Protein content of nonfailing human left-ventricular myocardium (1 to 455 of 5469)

Heart muscle samples from the left ventricle of people without heart failure were collected as controls for a study of myocardial metabolism in advanced heart failure. Tissue was lysed in SDS, digested with trypsin and Lys-C, and analysed by label-free shotgun mass spectrometry. Samples with a high hemoglobin or collagen content were excluded to limit blood contamination and scar tissue.

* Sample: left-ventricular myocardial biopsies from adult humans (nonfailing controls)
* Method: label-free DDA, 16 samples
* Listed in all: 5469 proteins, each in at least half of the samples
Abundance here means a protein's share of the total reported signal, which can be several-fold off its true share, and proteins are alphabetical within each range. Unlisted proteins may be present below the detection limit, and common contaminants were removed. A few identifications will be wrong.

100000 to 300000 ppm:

| Gene | Protein |
| --- | --- |
| MYH7 | Myosin-7 |

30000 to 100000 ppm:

| Symbol | Description |
| --- | --- |
| ACTC1 | Actin, alpha cardiac muscle 1 |
| TTN | Titin |

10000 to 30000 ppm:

| Gene | Protein name |
| --- | --- |
| ACO2 | Aconitate hydratase, mitochondrial |
| ACTN2 | Alpha-actinin-2 |
| ATP5F1A | ATP synthase F(1) complex subunit alpha, mitochondrial |
| ATP5F1B | ATP synthase F(1) complex subunit beta, mitochondrial |
| CKM | Creatine kinase M-type |
| DES | Desmin |
| FLNC | Filamin-C |
| MYBPC3 | Myosin-binding protein C, cardiac-type |
| MYL2 | Myosin regulatory light chain 2, ventricular/cardiac muscle isoform |
| MYL3 | Myosin light chain 3 |
| SLC25A4 | ADP/ATP translocase 1 |

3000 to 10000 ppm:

| Gene | Name |
| --- | --- |
| ACADVL | Very long-chain specific acyl-CoA dehydrogenase, mitochondrial |
| ACAT1 | Acetyl-CoA acetyltransferase, mitochondrial |
| ALDOA | Fructose-bisphosphate aldolase A |
| ATP5PO | ATP synthase peripheral stalk subunit OSCP, mitochondrial |
| CKMT2 | Creatine kinase S-type, mitochondrial |
| COL6A3 | Collagen alpha-3(VI) chain |
| CRYAB | Alpha-crystallin B chain |
| CS | Citrate synthase, mitochondrial |
| ETFA | Electron transfer flavoprotein subunit alpha, mitochondrial |
| FABP3 | Fatty acid-binding protein, heart |
| GAPDH | Glyceraldehyde-3-phosphate dehydrogenase |
| GOT1 | Aspartate aminotransferase, cytoplasmic |
| GOT2 | Aspartate aminotransferase, mitochondrial |
| H2AC20/H2AC18 | Histone H2A type 2-C |
| HADH | Hydroxyacyl-coenzyme A dehydrogenase, mitochondrial |
| HADHA | Trifunctional enzyme subunit alpha, mitochondrial |
| HADHB | Trifunctional enzyme subunit beta, mitochondrial |
| HSPB1 | Heat shock protein beta-1 |
| IDH2 | Isocitrate dehydrogenase [NADP], mitochondrial |
| LDB3 | LIM domain-binding protein 3 |
| LDHB | L-lactate dehydrogenase B chain |
| MB | Myoglobin |
| MDH1 | Malate dehydrogenase, cytoplasmic |
| MDH2 | Malate dehydrogenase, mitochondrial |
| MT-CO2 | Cytochrome c oxidase subunit 2 |
| MYOM1 | Myomesin-1 |
| MYOM2 | Myomesin-2 |
| NDUFA9 | NADH dehydrogenase [ubiquinone] 1 alpha subcomplex subunit 9, mitochondrial |
| NDUFS1 | NADH-ubiquinone oxidoreductase 75 kDa subunit, mitochondrial |
| NNT | NAD(P) transhydrogenase, mitochondrial |
| PDHB | Pyruvate dehydrogenase E1 component subunit beta, mitochondrial |
| PGK1 | Phosphoglycerate kinase 1 |
| SLC25A3 | Solute carrier family 25 member 3 |
| TNNI3 | Troponin I, cardiac muscle |
| TNNT2 | Troponin T, cardiac muscle |
| TPM1 | Tropomyosin 1 |
| UQCRC2 | Cytochrome b-c1 complex subunit 2, mitochondrial |
| VCL | Vinculin |

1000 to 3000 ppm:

| Gene | Name |
| --- | --- |
| ACAA2 | 3-ketoacyl-CoA thiolase, mitochondrial |
| ACADM | Medium-chain specific acyl-CoA dehydrogenase, mitochondrial |
| ACSL1 | Long-chain-fatty-acid--CoA ligase 1 |
| ACTA1 | Actin, alpha skeletal muscle |
| ACTG1 | Actin, cytoplasmic 2 |
| AHNAK | Neuroblast differentiation-associated protein AHNAK |
| AIFM1 | Apoptosis-inducing factor 1, mitochondrial |
| AK1 | Adenylate kinase isoenzyme 1 |
| ALDH2 | Aldehyde dehydrogenase, mitochondrial |
| ATP2A2 | Sarcoplasmic/endoplasmic reticulum calcium ATPase 2 |
| ATP5F1C | ATP synthase F(1) complex subunit gamma, mitochondrial |
| ATP5MG | ATP synthase F(0) complex subunit g, mitochondrial |
| ATP5PB | ATP synthase peripheral stalk subunit b, mitochondrial |
| ATP5PD | ATP synthase peripheral stalk subunit d, mitochondrial |
| CASQ2 | Calsequestrin-2 |
| CKB | Creatine kinase B-type |
| COL6A1 | Collagen alpha-1(VI) chain |
| COX4I1 | Cytochrome c oxidase subunit 4 isoform 1, mitochondrial |
| COX5B | Cytochrome c oxidase subunit 5B, mitochondrial |
| COX7A1 | Cytochrome c oxidase subunit 7A1, mitochondrial |
| CSRP3 | Cysteine and glycine-rich protein 3 |
| CTSD | Cathepsin D |
| CYC1 | Cytochrome c1, heme protein, mitochondrial |
| CYCS | Cytochrome c |
| DECR1 | 2,4-dienoyl-CoA reductase [(3E)-enoyl-CoA-producing], mitochondrial |
| DLAT | Dihydrolipoyllysine-residue acetyltransferase component of pyruvate dehydrogenase complex, mitochondrial |
| DLD | Dihydrolipoyl dehydrogenase, mitochondrial |
| DLST | Dihydrolipoyllysine-residue succinyltransferase component of 2-oxoglutarate dehydrogenase complex, mitochondrial |
| DMD | Dystrophin |
| DSP | Desmoplakin |
| DYNC1H1 | Cytoplasmic dynein 1 heavy chain 1 |
| ECH1 | Delta(3,5)-Delta(2,4)-dienoyl-CoA isomerase, mitochondrial |
| EEF1A2 | Elongation factor 1-alpha 2 |
| ENO1 | Alpha-enolase |
| ENO3 | Beta-enolase |
| ETFB | Electron transfer flavoprotein subunit beta |
| FH | Fumarate hydratase, mitochondrial |
| GPI | Glucose-6-phosphate isomerase |
| H2BC4/H2BC12L/H2BC12/… | Histone H2B type 1-C/E/F/G/I |
| H4C1 | Histone H4 |
| HBA1 | Hemoglobin subunit alpha |
| HK1 | Hexokinase-1 |
| HSP90AA1 | Heat shock protein HSP 90-alpha |
| HSPA1B/HSPA1A | Heat shock 70 kDa protein 1B |
| HSPA8 | Heat shock cognate 71 kDa protein |
| HSPA9 | Stress-70 protein, mitochondrial |
| HSPD1 | 60 kDa heat shock protein, mitochondrial |
| HSPG2 | Basement membrane-specific heparan sulfate proteoglycan core protein |
| IMMT | MICOS complex subunit MIC60 |
| LAMA2 | Laminin subunit alpha-2 |
| LAMC1 | Laminin subunit gamma-1 |
| MYH1 | Myosin-1 |
| MYH6 | Myosin-6 |
| MYH9 | Myosin-9 |
| MYL5 | Myosin light chain 5 |
| MYOM3 | Myomesin-3 |
| MYOZ2 | Myozenin-2 |
| NDUFA13 | NADH dehydrogenase [ubiquinone] 1 alpha subcomplex subunit 13 |
| NDUFA5 | NADH dehydrogenase [ubiquinone] 1 alpha subcomplex subunit 5 |
| NDUFS2 | NADH dehydrogenase [ubiquinone] iron-sulfur protein 2, mitochondrial |
| NDUFS3 | NADH dehydrogenase [ubiquinone] iron-sulfur protein 3, mitochondrial |
| NDUFV1 | NADH dehydrogenase [ubiquinone] flavoprotein 1, mitochondrial |
| NDUFV2 | NADH dehydrogenase [ubiquinone] flavoprotein 2, mitochondrial |
| NEBL | Nebulette |
| OGDH | 2-oxoglutarate dehydrogenase complex component E1 |
| OXCT1 | Succinyl-CoA:3-ketoacid coenzyme A transferase 1, mitochondrial |
| PDHA1 | Pyruvate dehydrogenase E1 component subunit alpha, somatic form, mitochondrial |
| PDLIM5 | PDZ and LIM domain protein 5 |
| PFKM | ATP-dependent 6-phosphofructokinase, muscle type |
| PGAM2 | Phosphoglycerate mutase 2 |
| PHB2 | Prohibitin-2 |
| PKM | Pyruvate kinase PKM |
| PLEC | Plectin |
| PRDX2 | Peroxiredoxin-2 |
| PRDX3 | Thioredoxin-dependent peroxide reductase, mitochondrial |
| PRDX5 | Peroxiredoxin-5, mitochondrial |
| PRDX6 | Peroxiredoxin-6 |
| PTCD1 | Pentatricopeptide repeat-containing protein 1, mitochondrial |
| PYGB | Glycogen phosphorylase, brain form |
| RYR2 | Ryanodine receptor 2 |
| S100A1 | Protein S100-A1 |
| SDHA | Succinate dehydrogenase [ubiquinone] flavoprotein subunit, mitochondrial |
| SDHB | Succinate dehydrogenase [ubiquinone] iron-sulfur subunit, mitochondrial |
| SERPINA1 | Alpha-1-antitrypsin |
| SLC25A11 | Mitochondrial 2-oxoglutarate/malate carrier protein |
| SLC25A12 | Electrogenic aspartate/glutamate antiporter SLC25A12, mitochondrial |
| SORBS2 | Sorbin and SH3 domain-containing protein 2 |
| SPTAN1 | Spectrin alpha chain, non-erythrocytic 1 |
| SPTBN1 | Spectrin beta chain, non-erythrocytic 1 |
| SRL | Sarcalumenin |
| SUCLG2 | Succinate--CoA ligase [GDP-forming] subunit beta, mitochondrial |
| SYNPO2L | Synaptopodin 2-like protein |
| TF | Serotransferrin |
| TGM2 | Protein-glutamine gamma-glutamyltransferase 2 |
| TNNC1 | Troponin C, slow skeletal and cardiac muscles |
| TPI1 | Triosephosphate isomerase |
| TPM4 | Tropomyosin 4 |
| TUBA4A | Tubulin alpha-4A chain |
| TUBB4B | Tubulin beta-4B chain |
| TUFM | Elongation factor Tu, mitochondrial |
| UQCRC1 | Cytochrome b-c1 complex subunit 1, mitochondrial |
| UQCRFS1 | Cytochrome b-c1 complex subunit Rieske, mitochondrial |
| VDAC1 | Non-selective voltage-gated ion channel VDAC1 |
| VDAC2 | Non-selective voltage-gated ion channel VDAC2 |
| VIM | Vimentin |
| XIRP1 | Xin actin-binding repeat-containing protein 1 |

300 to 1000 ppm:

| Symbol | Description |
| --- | --- |
| ABLIM1 | Actin-binding LIM protein 1 |
| ACADS | Short-chain specific acyl-CoA dehydrogenase, mitochondrial |
| ACO1 | Cytoplasmic aconitate hydratase |
| ACOT1 | Acyl-coenzyme A thioesterase 1 |
| ACOT9 | Acyl-coenzyme A thioesterase 9, mitochondrial |
| ACSS1 | Acetyl-coenzyme A synthetase 2-like, mitochondrial |
| ACTN1 | Alpha-actinin-1 |
| ACTN4 | Alpha-actinin-4 |
| ADPRHL1 | ADP-ribosylhydrolase like 1 |
| AGL | Glycogen debranching enzyme |
| AK2 | Adenylate kinase 2, mitochondrial |
| AK3 | GTP:AMP phosphotransferase AK3, mitochondrial |
| AK4 | Adenylate kinase 4, mitochondrial |
| ALDH6A1 | Methylmalonate-semialdehyde/malonate-semialdehyde dehydrogenase [acylating], mitochondrial |
| ALDOC | Fructose-bisphosphate aldolase C |
| ANXA11 | Annexin A11 |
| ANXA2 | Annexin A2 |
| ANXA5 | Annexin A5 |
| ANXA6 | Annexin A6 |
| APCS | Serum amyloid P-component |
| APOA1 | Apolipoprotein A-I |
| ASAH1 | Acid ceramidase |
| ATP1A1 | Sodium/potassium-transporting ATPase subunit alpha-1 |
| ATP1A2 | Sodium/potassium-transporting ATPase subunit alpha-2 |
| ATP5F1D | ATP synthase F(1) complex subunit delta, mitochondrial |
| ATP5ME | ATP synthase F(0) complex subunit e, mitochondrial |
| ATP5MK | ATP synthase F(0) complex subunit k, mitochondrial |
| ATP5PF | ATP synthase peripheral stalk subunit F6, mitochondrial |
| AURKAIP1 | Small ribosomal subunit protein mS38 |
| BCKDHA | 2-oxoisovalerate dehydrogenase subunit alpha, mitochondrial |
| BDH1 | D-beta-hydroxybutyrate dehydrogenase, mitochondrial |
| C3 | Complement C3 |
| CANX | Calnexin |
| CAVIN1 | Caveolae-associated protein 1 |
| CDH13 | Cadherin-13 |
| CDH2 | Cadherin-2 |
| CFL2 | Cofilin-2 |
| CISD1 | CDGSH iron-sulfur domain-containing protein 1 |
| CLTC | Clathrin heavy chain 1 |
| COL6A2 | Collagen alpha-2(VI) chain |
| COQ8A | Atypical kinase COQ8A, mitochondrial |
| COX5A | Cytochrome c oxidase subunit 5A, mitochondrial |
| COX6C | Cytochrome c oxidase subunit 6C |
| COX7A2 | Cytochrome c oxidase subunit 7A2, mitochondrial |
| COX7C | Cytochrome c oxidase subunit 7C, mitochondrial |
| CPT1B | Carnitine O-palmitoyltransferase 1, muscle isoform |
| CPT2 | Carnitine O-palmitoyltransferase 2, mitochondrial |
| CRAT | Carnitine O-acetyltransferase |
| CRIP2 | Cysteine-rich protein 2 |
| CRYM | Ketimine reductase mu-crystallin |
| CRYZ | Quinone oxidoreductase |
| CTNNA1 | Catenin alpha-1 |
| CYB5R1 | NADH-cytochrome b5 reductase 1 |
| CYB5R3 | NADH-cytochrome b5 reductase 3 |
| DBT | Lipoamide acyltransferase component of branched-chain alpha-keto acid dehydrogenase complex, mitochondrial |
| DCN | Decorin |
| DCXR | L-xylulose reductase |
| DGLUCY | D-glutamate cyclase, mitochondrial |
| DPYSL2 | Dihydropyrimidinase-related protein 2 |
| DYSF | Dysferlin |
| ECHS1 | Enoyl-CoA hydratase, mitochondrial |
| ECI1 | Enoyl-CoA delta isomerase 1, mitochondrial |
| ECI2 | Enoyl-CoA delta isomerase 2 |
| EEF2 | Elongation factor 2 |
| EHD2 | EH domain-containing protein 2 |
| ETFDH | Electron transfer flavoprotein-ubiquinone oxidoreductase, mitochondrial |
| FHL1 | Four and a half LIM domains protein 1 |
| FLNA | Filamin-A |
| FN1 | Fibronectin |
| GATD3 | Glutamine amidotransferase class 1 domain containing 3 |
| GDI2 | Rab GDP dissociation inhibitor beta |
| GLUD1 | Glutamate dehydrogenase 1, mitochondrial |
| GPD1L | Glycerol-3-phosphate dehydrogenase 1-like protein |
| GSN | Gelsolin |
| GSTM2 | Glutathione S-transferase Mu 2 |
| GSTO1 | Glutathione S-transferase omega-1 |
| GSTP1 | Glutathione S-transferase P |
| GYS1 | Glycogen [starch] synthase, muscle |
| H1-2 | Histone H1.2 |
| HIBADH | 3-hydroxyisobutyrate dehydrogenase, mitochondrial |
| HRC | Sarcoplasmic reticulum histidine-rich calcium-binding protein |
| HSD17B10 | 3-hydroxyacyl-CoA dehydrogenase type-2 |
| HSDL2 | Hydroxysteroid dehydrogenase-like protein 2 |
| HSP90AB1 | Heat shock protein HSP 90-beta |
| HSP90B1 | Endoplasmin |
| HSPA5 | Endoplasmic reticulum chaperone BiP |
| HSPB6 | Heat shock protein beta-6 |
| HSPB7 | Heat shock protein beta-7 |
| IDH3A | Isocitrate dehydrogenase [NAD] subunit alpha, mitochondrial |
| IDH3B | Isocitrate dehydrogenase [NAD] subunit beta, mitochondrial |
| IGHG1 | Immunoglobulin heavy constant gamma 1 |
| IGKC | Immunoglobulin kappa constant |
| JUP | Junction plakoglobin |
| KATNB1 | Katanin p80 WD40 repeat-containing subunit B1 |
| KPNB1 | Importin subunit beta-1 |
| LAMB1 | Laminin subunit beta-1 |
| LAMB2 | Laminin subunit beta-2 |
| LDHA | L-lactate dehydrogenase A chain |
| LGALS1 | Galectin-1 |
| LMNA | Prelamin-A/C |
| LRPPRC | Leucine-rich PPR motif-containing protein, mitochondrial |
| LUM | Lumican |
| MAOA | Amine oxidase [flavin-containing] A |
| MAOB | Amine oxidase [flavin-containing] B |
| MAP4 | Microtubule-associated protein |
| MCCC2 | Methylcrotonoyl-CoA carboxylase beta chain, mitochondrial |
| MPC2 | Mitochondrial pyruvate carrier 2 |
| MSN | Moesin |
| MT-ND1 | NADH-ubiquinone oxidoreductase chain 1 |
| MT-ND5 | NADH-ubiquinone oxidoreductase chain 5 |
| MTCH2 | Mitochondrial carrier homolog 2 |
| MYL4 | Myosin light chain 4 |
| MYL6 | Myosin light polypeptide 6 |
| MYO1C | Unconventional myosin-Ic |
| NACA | Nascent polypeptide-associated complex subunit alpha, muscle-specific form |
| NDUFA10 | NADH dehydrogenase [ubiquinone] 1 alpha subcomplex subunit 10, mitochondrial |
| NDUFA11 | NADH dehydrogenase [ubiquinone] 1 alpha subcomplex subunit 11 |
| NDUFA12 | NADH dehydrogenase [ubiquinone] 1 alpha subcomplex subunit 12 |
| NDUFA2 | NADH dehydrogenase [ubiquinone] 1 alpha subcomplex subunit 2 |
| NDUFA4 | Cytochrome c oxidase subunit NDUFA4 |
| NDUFA8 | NADH dehydrogenase [ubiquinone] 1 alpha subcomplex subunit 8 |
| NDUFB10 | NADH dehydrogenase [ubiquinone] 1 beta subcomplex subunit 10 |
| NDUFB4 | NADH dehydrogenase [ubiquinone] 1 beta subcomplex subunit 4 |
| NDUFB9 | NADH dehydrogenase [ubiquinone] 1 beta subcomplex subunit 9 |
| NDUFS4 | NADH dehydrogenase [ubiquinone] iron-sulfur protein 4, mitochondrial |
| NDUFS8 | NADH dehydrogenase [ubiquinone] iron-sulfur protein 8, mitochondrial |
| NID1 | Nidogen-1 |
| NID2 | Nidogen-2 |
| NIPSNAP2 | Protein NipSnap homolog 2 |
| NME2 | Nucleoside diphosphate kinase B |
| NPEPPS | Puromycin-sensitive aminopeptidase |
| NRAP | Nebulin-related-anchoring protein |
| OBSCN | Obscurin |
| OPA1 | Dynamin-like GTPase OPA1, mitochondrial |
| P4HB | Protein disulfide-isomerase |
| PARK7 | Parkinson disease protein 7 |
| PCCB | Propionyl-CoA carboxylase beta chain, mitochondrial |
| PCMT1 | Protein-L-isoaspartate(D-aspartate) O-methyltransferase |
| PDHX | Pyruvate dehydrogenase protein X component, mitochondrial |
| PDIA3 | Protein disulfide-isomerase A3 |
| PDLIM1 | PDZ and LIM domain protein 1 |
| PEBP1 | Phosphatidylethanolamine-binding protein 1 |
| PFN1 | Profilin-1 |
| PGM1 | Phosphoglucomutase-1 |
| PGM5 | Phosphoglucomutase-like protein 5 |
| PHB1 | Prohibitin 1 |
| PKP2 | Plakophilin-2 |
| PPIA | Peptidyl-prolyl cis-trans isomerase A |
| PPP2R1A | Serine/threonine-protein phosphatase 2A 65 kDa regulatory subunit A alpha isoform |
| PRDX1 | Peroxiredoxin-1 |
| PRELP | Prolargin |
| PYGM | Glycogen phosphorylase, muscle form |
| RPS27A | Ubiquitin-ribosomal protein eS31 fusion protein |
| RYR3 | Ryanodine receptor 3 |
| SAMM50 | Sorting and assembly machinery component 50 homolog |
| SOD2 | Superoxide dismutase [Mn], mitochondrial |
| SORBS1 | Sorbin and SH3 domain-containing protein 1 |
| SUCLA2 | Succinate--CoA ligase [ADP-forming] subunit beta, mitochondrial |
| SUCLG1 | Succinate--CoA ligase [ADP/GDP-forming] subunit alpha, mitochondrial |
| SYNM | Synemin |
| SYNPO2 | Synaptopodin 2 |
| TCAP | Telethonin |
| TLN1 | Talin-1 |
| TLN2 | Talin-2 |
| TMOD1 | Tropomodulin-1 |
| TPM2 | Tropomyosin 2 |
| TPM3 | Tropomyosin alpha-3 chain |
| TUBA1C | Tubulin alpha-1C chain |
| UBA1 | Ubiquitin-like modifier-activating enzyme 1 |
| UGP2 | UTP--glucose-1-phosphate uridylyltransferase |
| UNC45B | Protein unc-45 homolog B |
| UQCRB | Cytochrome b-c1 complex subunit 7 |
| VCP | Transitional endoplasmic reticulum ATPase |
| VDAC3 | Non-selective voltage-gated ion channel VDAC3 |
| YWHAE | 14-3-3 protein epsilon |
| YWHAZ | 14-3-3 protein zeta/delta |

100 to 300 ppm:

| Symbol | Protein name |
| --- | --- |
| A2M | Alpha-2-macroglobulin |
| ABHD10 | Palmitoyl-protein thioesterase ABHD10, mitochondrial |
| ACADSB | Short/branched chain specific acyl-CoA dehydrogenase, mitochondrial |
| ACTBL2 | Beta-actin-like protein 2 |
| AFG3L2 | Mitochondrial inner membrane m-AAA protease component AFG3L2 |
| AKR1A1 | Aldo-keto reductase family 1 member A1 |
| AKR1B1 | Aldo-keto reductase family 1 member B1 |
| ALDH4A1 | Delta-1-pyrroline-5-carboxylate dehydrogenase, mitochondrial |
| ALDH5A1 | Succinate-semialdehyde dehydrogenase, mitochondrial |
| ALDH7A1 | Alpha-aminoadipic semialdehyde dehydrogenase |
| ALDH9A1 | 4-trimethylaminobutyraldehyde dehydrogenase |
| ANKRD2 | Ankyrin repeat domain-containing protein 2 |
| ANXA1 | Annexin A1 |
| APOOL | MICOS complex subunit MIC27 |
| ARL6IP5 | PRA1 family protein 3 |
| ATP1B1 | Sodium/potassium-transporting ATPase subunit beta-1 |
| BCAT2 | Branched-chain-amino-acid aminotransferase, mitochondrial |
| C1QBP | Complement component 1 Q subcomponent-binding protein, mitochondrial |
| CAMK2B | Calcium/calmodulin-dependent protein kinase type II subunit beta |
| CAV1 | Caveolin-1 |
| CAVIN2 | Caveolae-associated protein 2 |
| CCT2 | T-complex protein 1 subunit beta |
| CFL1 | Cofilin-1 |
| CHCHD3 | MICOS complex subunit MIC19 |
| CNDP2 | Cytosolic non-specific dipeptidase |
| COL15A1 | Collagen alpha-1(XV) chain |
| COL1A2 | Collagen alpha-2(I) chain |
| COL2A1 | Collagen alpha-1(II) chain |
| COQ9 | Ubiquinone biosynthesis protein COQ9, mitochondrial |
| CSTB | Cystatin-B |
| CTNNA3 | Catenin alpha-3 |
| CTNNB1 | Catenin beta-1 |
| DDT/DDTL | D-dopachrome decarboxylase |
| DDX60L | Probable ATP-dependent RNA helicase DDX60-like |
| EEF1G | Elongation factor 1-gamma |
| EHD4 | EH domain-containing protein 4 |
| FERMT2 | Fermitin family homolog 2 |
| FGG | Fibrinogen gamma chain |
| FHL2 | Four and a half LIM domains protein 2 |
| GBE1 | 1,4-alpha-glucan-branching enzyme |
| GPX3 | Glutathione peroxidase 3 |
| GRHPR | Glyoxylate reductase/hydroxypyruvate reductase |
| GSTK1 | Glutathione S-transferase kappa 1 |
| H3-7 | Histone H3-7 |
| HHATL | Protein-cysteine N-palmitoyltransferase HHAT-like protein |
| HINT2 | Adenosine 5'-monophosphoramidase HINT2 |
| HNRNPA2B1 | Heterogeneous nuclear ribonucleoproteins A2/B1 |
| HNRNPK | Heterogeneous nuclear ribonucleoprotein K |
| HUWE1 | E3 ubiquitin-protein ligase HUWE1 |
| IARS2 | Isoleucine--tRNA ligase, mitochondrial |
| IGHG2 | Immunoglobulin heavy constant gamma 2 |
| ILK | Scaffold protein ILK |
| ISOC1 | Isochorismatase domain-containing protein 1 |
| ITGB1 | Integrin beta-1 |
| LAMA4 | Laminin subunit alpha-4 |
| LAMA5 | Laminin subunit alpha-5 |
| LETM1 | Mitochondrial proton/calcium exchanger protein |
| LGALS3 | Galectin-3 |
| LGALS3BP | Galectin-3-binding protein |
| LONP1 | Lon protease homolog, mitochondrial |
| MCCC1 | Methylcrotonoyl-CoA carboxylase subunit alpha, mitochondrial |
| ME2 | NAD-dependent malic enzyme, mitochondrial |
| MGST3 | Glutathione S-transferase 3, mitochondrial |
| MLYCD | Malonyl-CoA decarboxylase, mitochondrial |
| MOB4 | MOB-like protein phocein |
| MT-ATP6 | ATP synthase F(0) complex subunit a |
| MT-ATP8 | ATP synthase F(0) complex subunit 8 |
| MT-ND4 | NADH-ubiquinone oxidoreductase chain 4 |
| MTX2 | Metaxin-2 |
| MYH10 | Myosin-10 |
| MYL12A | Myosin regulatory light chain 12A |
| NAXE | NAD(P)H-hydrate epimerase |
| NCF1/NCF1B/NCF1C | Neutrophil cytosol factor 1 |
| NDUFA6 | NADH dehydrogenase [ubiquinone] 1 alpha subcomplex subunit 6 |
| NDUFB1 | NADH dehydrogenase [ubiquinone] 1 beta subcomplex subunit 1 |
| NDUFB3 | NADH dehydrogenase [ubiquinone] 1 beta subcomplex subunit 3 |
| NDUFB6 | NADH dehydrogenase [ubiquinone] 1 beta subcomplex subunit 6 |
| NDUFS5 | NADH dehydrogenase [ubiquinone] iron-sulfur protein 5 |
| NES | Nestin |
| NIBAN1 | Protein Niban 1 |
| NIPSNAP3B | Protein NipSnap homolog 3B |
| OGN | Mimecan |
| OLA1 | Obg-like ATPase 1 |
| ORM1 | Alpha-1-acid glycoprotein 1 |
| OSBP | Oxysterol-binding protein 1 |
| PCCA | Propionyl-CoA carboxylase alpha chain, mitochondrial |
| PDLIM3 | PDZ and LIM domain protein 3 |
| PFKP | ATP-dependent 6-phosphofructokinase, platelet type |
| PLIN4 | Perilipin-4 |
| PPP1CB | Serine/threonine-protein phosphatase PP1-beta catalytic subunit |
| PRKACA | cAMP-dependent protein kinase catalytic subunit alpha |
| PRKAR1A | cAMP-dependent protein kinase type I-alpha regulatory subunit |
| PTGES2 | Prostaglandin E synthase 2 |
| RAB1B | Ras-related protein Rab-1B |
| RPL7 | Large ribosomal subunit protein uL30 |
| RPLP0/RPLP0P6 | Large ribosomal subunit protein uL10 |
| RPS18 | Small ribosomal subunit protein uS13 |
| RPS3 | Small ribosomal subunit protein uS3 |
| RSU1 | Ras suppressor protein 1 |
| SELENBP1 | Methanethiol oxidase |
| SERPINA3 | Alpha-1-antichymotrypsin |
| SERPINB6 | Serpin B6 |
| SLC25A13 | Electrogenic aspartate/glutamate antiporter SLC25A13, mitochondrial |
| SLC25A6 | ADP/ATP translocase 3 |
| SMYD1 | Histone-lysine N-methyltransferase SMYD1 |
| SOD1 | Superoxide dismutase [Cu-Zn] |
| SPR | Sepiapterin reductase |
| SPTB | Spectrin beta chain, erythrocytic |
| STOML2 | Stomatin-like protein 2, mitochondrial |
| SYNPO | Synaptopodin |
| TBC1D9B | TBC1 domain family member 9B |
| TGFBI | Transforming growth factor-beta-induced protein ig-h3 |
| TINAGL1 | Tubulointerstitial nephritis antigen-like |
| TNS1 | Tensin 1 |
| TPP1 | Tripeptidyl-peptidase 1 |
| TST | Thiosulfate sulfurtransferase |
| TUBB | Tubulin beta chain |
| UBE2N/UBE2NL | Ubiquitin-conjugating enzyme E2 N |
| UQCR10 | Cytochrome b-c1 complex subunit 9 |
| WARS1 | Tryptophan--tRNA ligase, cytoplasmic |
| XIRP2 | Xin actin binding repeat containing 2 |

Sarcomeric proteins lead the list, with the beta myosin heavy chain (MYH7, the main ventricular isoform in adult humans), titin, cardiac actin and the ventricular myosin light chains near the top. Enzymes of oxidative energy metabolism follow closely, including ATP synthase subunits, TCA cycle enzymes, fatty acid oxidation enzymes, heart-type fatty acid-binding protein and the creatine kinase shuttle (CKM, CKMT2), in keeping with a muscle that relies mainly on mitochondrial ATP production. Fibrinogen gamma reflects blood retained in the tissue. Values are each protein's share of the total measured protein intensity, not absolute amounts.